TNFRSF6B Zinc finger CCCH-type with G patch domain-containing protein, Sus scrofa

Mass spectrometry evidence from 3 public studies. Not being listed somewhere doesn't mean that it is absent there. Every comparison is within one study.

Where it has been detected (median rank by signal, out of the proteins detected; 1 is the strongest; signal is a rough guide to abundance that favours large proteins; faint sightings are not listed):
• pituitary gland: no. 4200 of 6400 (1 study)
• pancreas: no. 4600 of 6900 (1 study)

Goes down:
• born to hyperglycemic mothers vs born to normoglycemic mothers, in liver of 3-day-old wild-type piglets: 1.6-fold (n=9)